# Mus musculus Bid, BH3-interacting domain death agonist [P70444]

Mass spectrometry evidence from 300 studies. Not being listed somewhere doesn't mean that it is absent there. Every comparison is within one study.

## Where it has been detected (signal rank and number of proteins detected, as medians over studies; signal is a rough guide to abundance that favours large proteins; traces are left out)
  AML cells	#540 of 5600 (1 study)
  marginal zone B cells	#520 of 4900 (1 study)
  splenic marginal zone B cells	#530 of 4900 (1 study)
  bone marrow inflammatory monocytes	#690 of 6700 (1 study)
  hematopoietic progenitor cells	#760 of 6600 (1 study)
  lung adenocarcinoma cells	#780 of 5500 (1 study)
  Hoxb8 progenitor cells	#740 of 4800 (1 study)
  mast cells	#900 of 6600 (1 study)
  BV-2 cells	#920 of 6100 (4 studies, 720 to 1300)
  renal proximal tubule cells	#540 of 2000 (1 study)
  BMA3.1A7 cells	#910 of 5500 (1 study)
  femur	#990 of 6200 (1 study)
  3T3-L1 adipocytes	#690 of 3000 (1 study)
  C2C12 myotubes	#780 of 3600 (3 studies, 410 to 3100)
  Pfa1 cells	#910 of 4100 (1 study)
  Ba/F3 cells	#1000 of 4900 (3 studies, 750 to 1300)
  forearm bone	#1200 of 6400 (1 study)
  LM3 cells	#1200 of 5800 (1 study)
  Renca cells	#470 of 920 (1 study)
  AML12 cells	#1000 of 4100 (3 studies, 720 to 1200)
  pancreatic cancer cells	#1400 of 7100 (1 study)
  pelvis	#1300 of 6100 (1 study)
  iKras PDAC cells	#1200 of 5100 (1 study)
  bone marrow	#1200 of 4400 (4 studies, 950 to 2700)
  small cell lung cancer cells	#1300 of 5700 (1 study)
  primary myoblasts	#1400 of 6000 (1 study)
  fetal liver HSPCs	#1200 of 3800 (1 study)
  microglia	#1600 of 6300 (7 studies, 1200 to 3400)
  pre-B cells	#1100 of 3100 (1 study)
  mammary tumor cells	#1100 of 2700 (1 study)
  pluripotent stem cells	#1700 of 7000 (1 study)
  bone marrow monocytes	#1300 of 4100 (1 study)
  bone marrow-derived macrophages (Mus musculus with Mycobacterium avium)	#970 of 2100 (1 study)
  preosteoclasts	#1600 of 5600 (1 study)
  spermatocytes	#1800 of 7000 (1 study)
  Hoxb8-derived macrophages	#1500 of 5100 (2 studies, 780 to 2300)
  epididymal white adipose tissue	#1800 of 6700 (2 studies, 1300 to 2300)
  Hepa 1-6 cells	#1700 of 6100 (2 studies, 1600 to 1900)
  blood progenitor cells	#2000 of 8300 (1 study)
  bone marrow-derived macrophages	#1500 of 4300 (12 studies, middle half 1200 to 2100)
  lung neutrophils	#1400 of 4200 (1 study)
  neuroblastoma tumor	#2000 of 8200 (2 studies, 2000 to 2100)
  peritoneal exudate cells	#1600 of 4700 (1 study)
  spleen	#2000 of 7800 (8 studies, middle half 1600 to 2300)
  MutuDC cells	#1900 of 6400 (1 study)
  Hoxb8-derived neutrophils	#1400 of 3900 (1 study)
  CLU177 cells	#1500 of 4100 (1 study)
  immortalized bone marrow-derived macrophages	#1600 of 4400 (5 studies, 820 to 2000)
  kidney tubules	#1900 of 6100 (2 studies, 1800 to 2100)
  activated B cells	#2200 of 7800 (2 studies, 1900 to 2500)
  C2C12 myoblasts	#1000 of 1700 (1 study)
  peritoneal macrophages	#2100 of 6800 (1 study)
  kidney medullary cells	#1600 of 4200 (1 study)
  spinal cord stem cell cultures	#2300 of 7700 (1 study)
  bone marrow-derived dendritic cells	#1600 of 3200 (1 study)
  kidney	#2100 of 5700 (17 studies, middle half 1700 to 2700)
  RAW264.7 cells	#2000 of 5300 (3 studies, 1400 to 2100)
  kidney cortex	#1200 of 1700 (1 study)
  IMG microglial cells	#2600 of 7700 (2 studies, 1800 to 3300)
  olfactory bulb	#1800 of 3600 (1 study)
  splenic red pulp macrophages	#2400 of 6400 (1 study)
  natural killer cells	#2100 of 4600 (2 studies, 1500 to 2700)
  spleen T cells	#1800 of 3300 (1 study)
  peritoneal mast cells	#2200 of 4700 (1 study)
  lens fiber cells	#1500 of 2300 (1 study)
  blood basophils	#2000 of 3700 (1 study)
  embryonic stem cells	#2300 of 5000 (21 studies, middle half 1800 to 3200)
  spinal cord macrophages	#3000 of 8400 (1 study)
  calvaria	#2200 of 4600 (1 study)
  hepatocytes	#2500 of 5900 (2 studies, 510 to 4600)
  reticulocytes	#1700 of 2500 (1 study)
  calvarial osteoblasts	#2400 of 4800 (1 study)
  pericytes	#2400 of 5000 (1 study)
  gonadal adipose tissue	#2800 of 6400 (1 study)
  spermatogonia	#3000 of 7300 (1 study)
  bone marrow neutrophils	#2200 of 4000 (3 studies, 1500 to 2400)
  cerebral cortex	#2900 of 7000 (3 studies, 1900 to 4400)
  thymus	#3200 of 7900 (2 studies, 2900 to 3400)
  embryonic fibroblasts	#2600 of 5300 (14 studies, middle half 1900 to 2800)
  reprogrammed hepatocytes	#2200 of 3800 (1 study)
  podocytes	#3100 of 7400 (1 study)
  subcutaneous white adipose tissue	#3000 of 7100 (2 studies)
  hypothalamus	#2800 of 6200 (4 studies, 2200 to 3900)
  bone marrow pro/pre-B cells	#2300 of 4200 (1 study)
  activated splenocytes	#2600 of 5000 (1 study)
  CD8+ T cells	#3000 of 6800 (9 studies, middle half 2400 to 3100)
  T cells	#3000 of 6800 (2 studies, 2000 to 4000)
  preCFU-E bone marrow progenitors	#2500 of 4400 (1 study)
  immortalized macrophages	#2600 of 4900 (1 study)
  cortex	#3000 of 6700 (1 study)
  ileum	#2900 of 6100 (1 study)
  liver	#2800 of 5400 (43 studies, middle half 2400 to 3100)
  C2C12 cells	#3000 of 6100 (2 studies, 1900 to 4000)
  hippocampus	#3100 of 6800 (8 studies, middle half 2800 to 3700)
  neural stem cells	#3000 of 6000 (2 studies, 1200 to 4700)
  MH22a cells	#3000 of 6300 (1 study)
  pancreatic cancer organoids	#2800 of 5100 (1 study)
  glomerulus	#3100 of 6300 (3 studies, 3100 to 3900)
  NIH-3T3 cells	#3000 of 5800 (4 studies, 1800 to 4400)
  pancreatic epithelial cells	#2900 of 5400 (1 study)
  preMegE bone marrow progenitors	#2600 of 4200 (1 study)
  muscle stem cells	#3300 of 6900 (1 study)
  retinal progenitor cells	#2700 of 4700 (1 study)
  ovary	#3600 of 7900 (1 study)
  colon	#3800 of 8800 (3 studies, 2500 to 4400)
  distal colon	#3100 of 6000 (1 study)
  mIMCD-3 cells	#2800 of 4700 (1 study)
  proximal colon	#3200 of 5900 (1 study)
  intestine	#3700 of 7800 (2 studies, 2400 to 5000)
  leukemia stem cells	#3300 of 6100 (2 studies, 2300 to 4300)
  activated CD4+ T cells	#2900 of 4600 (2 studies, 2800 to 3000)
  fibroblasts	#3400 of 6400 (2 studies, 3000 to 3800)
  gastruloids	#3000 of 5000 (1 study)
  CD4+ T cells	#3300 of 6100 (5 studies, 1900 to 4500)
  dorsal root ganglion	#4100 of 8800 (2 studies, 3700 to 4500)
  cortical neurons	#4100 of 8600 (1 study)
  lung	#3600 of 6300 (8 studies, middle half 3400 to 4000)
  round spermatids	#3600 of 6100 (2 studies, 3500 to 3600)
  hepatoma cells	#4300 of 8600 (1 study)
  testis	#4200 of 8400 (3 studies, 2500 to 5100)
  J774A.1 cells	#3600 of 5900 (1 study)
  liver sinusoidal endothelial cells	#3800 of 6500 (1 study)
  B cells	#3900 of 6800 (2 studies, 3200 to 4700)
  CGR8 cells	#3700 of 6000 (1 study)
  skin fibroblasts	#3500 of 5400 (1 study)
  gonadal white adipocytes	#4300 of 7600 (1 study)
  cytotoxic T cells	#4000 of 6600 (5 studies, 2900 to 4600)
  N9 microglia	#3900 of 6300 (1 study)
  heart	#3900 of 6200 (2 studies, 3800 to 3900)
  adipose tissue	#4100 of 6500 (1 study)
  large intestine	#4300 of 7300 (1 study)
  bEnd.3 cells	#3800 of 5600 (1 study)
  brain	#4300 of 6800 (12 studies, middle half 3800 to 4700)
  Th2 cells	#4400 of 7100 (1 study)
  sciatic nerve	#4400 of 7000 (3 studies, 3800 to 4500)
  Neuro-2a cells	#4700 of 7200 (2 studies, 4500 to 4900)
  lymph node T cells	#4900 of 7000 (1 study)
  thalamus	#6100 of 8800 (1 study)

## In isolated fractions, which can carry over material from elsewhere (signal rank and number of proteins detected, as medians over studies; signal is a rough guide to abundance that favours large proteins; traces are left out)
  bone marrow, cytoplasm	#600 of 7300 (1 study)
  kidney, nuclear extract	#850 of 7200 (1 study)
  embryonic stem cells, nucleus	#1200 of 4200 (1 study)
  bone marrow, membranes	#2100 of 8500 (1 study)

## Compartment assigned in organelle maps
  cytoplasm	liver

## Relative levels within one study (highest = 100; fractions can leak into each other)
  BV-2 cells 100, microglia 60
  kidney 100, liver 68, brain 47
  kidney 100, bone marrow 49, spleen 31, liver 23, down to stomach 7
  fractions of neural stem cells: cytosol 100, whole 47, nucleus 23

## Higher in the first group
  primary B cells from mouse lymph nodes | activated vs naive | 4.2-fold (n=3)
  B cells purified from lymph nodes of adult C57BL/6 mice | anti-CD40 (40 h) vs naive | 2.4-fold (n=3)
  B cells purified from lymph nodes of adult C57BL/6 mice | anti-CD40 + IL-4 (40 h) vs naive | 2.1-fold (n=3)
  B cells purified from lymph nodes of adult C57BL/6 mice | anti-IgM (40 h) vs naive | 2.3-fold (n=3)
  B cells purified from lymph nodes of adult C57BL/6 mice | anti-IgM + anti-CD40 (40 h) vs naive | 1.8-fold (n=3); this study has 2 more such comparisons
  sorted CD45-intermediate B220-intermediate IgM-negative pro- and pre-B cell precursors from bone marrow of mice | leukemia with heterozygous mutant IL7R vs control pro/pre-B cells | 2-fold (n=3)
  mouse CD8 T cells activated and expanded in culture for 8 days | SGC-0946 vs DMSO | 1.5-fold (n=4)
  mouse HL-1 cardiomyocyte cells | hypoxia (10% O2) 24 h vs normoxia | 6.1-fold (n=3)
  mouse HL-1 cardiomyocyte cells | hypoxia (10% O2) 48 h vs normoxia | 3.4-fold (n=3)
  immortalized mouse macrophages with CRISPR MARCKS knockout | LPS (6 h) vs untreated, in MARCKS knockout cells | 1.9-fold (n=3)
  kidney of C57BL/6J mice | 4 weeks vs 1 week of age | 1.6-fold (n=10)
  whole lenses of postnatal day 30 C57BL/6J mice vs whole lenses of postnatal day 1 C57BL/6J mice | postnatal day 30 vs postnatal day 1, wild type | 1.9-fold (n=3)
  cultured primary mouse mast cells | IgE and IL-4 vs untreated | 1.5-fold (n=4)
  allograft tumors of mouse melanoma cells grown in C57BL/6 mice | Ndufs4 knockout vs non-targeting control | 1.4-fold (n=4)
  mouse NIH-3T3 fibroblasts | valinomycin with oleic acid vs valinomycin alone | quantified only in Valinomycin + oleic acid (n=3)
  sciatic nerve of C57BL/6J mice | 14-week-old vs 4-week-old females | 2-fold (n=3)

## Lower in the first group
  secreted proteins in concentrated culture supernatant of mouse 9091 pancreatic cancer cells | trametinib plus nintedanib (7 days) vs untreated | 1.9-fold (n=3)
  primary B cells from mouse lymph nodes, activated in culture | LPS + IL-4 stimulation vs naive | 3.5-fold (n=3)
  splenic CD23+ B cells from mice, purified and stimulated in vitro | TLR9 ligand added vs none, in wild-type B cells stimulated with anti-IgM and anti-CD40 | 2.7-fold (n=4)
  splenic CD23+ B cells from mice, purified and stimulated in vitro | TLR9 ligand added vs none, in Rock1 knockout B cells stimulated with anti-IgM and anti-CD40 | 2.1-fold (n=4)
  brain of C57BL/6J mice | 4 weeks vs 1 week of age | 1.5-fold (n=9)
  CD8+ T cells from wild-type mice | CD3/CD28 stimulation for 48 h vs not stimulated, Foxk1 knockout | 1.6-fold (n=4)
  EpCAM+ colonic epithelial cells sorted from distal colon of C57BL/6 mice | wild-type C. rodentium-attached cells (6 dpi) vs uninfected | 4.3-fold (n=3)
  EpCAM+ colonic epithelial cells sorted from distal colon of C57BL/6 mice | CRM12 C. rodentium-attached cells (6 dpi) vs uninfected | 3.6-fold (n=3)
  EpCAM+ colonic epithelial cells sorted from distal colon of C57BL/6 mice | C. rodentium-attached vs non-attached cells, wild-type infection at 6 dpi | 2.3-fold (n=3)
  EpCAM+ colonic epithelial cells sorted from distal colon of C57BL/6 mice | C. rodentium-attached vs non-attached cells, CRM12 infection at 6 dpi | 2.3-fold (n=3)
  mouse embryonic stem cells (E14TG2a) differentiated towards epiblast-like cells | 48 h of epiblast-like cell induction vs untreated | 1.6-fold (n=4)
  mouse embryonic stem cells (E14TG2a) differentiated towards epiblast-like cells | 72 h of epiblast-like cell induction vs untreated | 1.8-fold (n=4)
  mouse E14Tg2a embryonic stem cells | epiblast-like stem cells (72 h) vs 2iL ground state | 2.2-fold (n=3)
  mouse E14Tg2a embryonic stem cells | 2iL to serum/LIF for 3 days vs 2iL | 1.8-fold (n=3)
  mouse embryonic stem cell-derived gastruloids | 120 h vs 0 h | 1.6-fold (n=3)
  neutrophils differentiated from mouse Hoxb8 cells for 4 days vs mouse Hoxb8 cell-derived progenitors, before differentiation | day 4 neutrophils vs day 0 progenitors, control cells | 1.9-fold (n=3)
  CD11b-positive microglia isolated from cerebrum of mice | APP NL-G-F knock-in vs wild type, 12 months old | 1.8-fold (n=3)
  conditioned medium from ex vivo cultured perigonadal adipose tissue of adult male C57BL/6J mice | overfeeding-induced obesity vs ad libitum obesity | 2-fold (n=5)
  sorted male germ cells from mouse testis | zygotene vs leptotene spermatocytes | 2.3-fold (n=3)
  sorted male germ cells from mouse testis | early pachytene vs zygotene spermatocytes | 1.8-fold (n=3)
  splenic B cells from adult C57BL/6J mice | fluvastatin pre-treatment vs none, both LPS + IL-4 in normal medium | 2-fold (n=4)
  murine T cells | hypoxia vs normoxia, wild type | 2.2-fold (n=4)

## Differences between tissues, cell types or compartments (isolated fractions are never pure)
  Mus musculus | kidney vs brain | 2.1-fold higher (n=2)
  Mus musculus nuclear extract | kidney vs liver, ZT4 | 8.7-fold higher (n=3)
  Mus musculus nuclear extract | kidney vs liver, ZT7 | 5.1-fold higher (n=3)
  Mus musculus | liver vs brain | 1.4-fold higher (n=2)
  mouse neural stem cells | nucleus vs whole cell input | 2-fold lower (n=4)
  mouse neural stem cells | nucleus vs cytosol | 4.5-fold lower (n=4)

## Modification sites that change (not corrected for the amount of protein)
  S78 phosphorylation (P70444): mouse embryonic stem cells grown in SILAC medium | etoposide (0.5 µM, 4 h) vs untreated | 7.2-fold higher (n=2)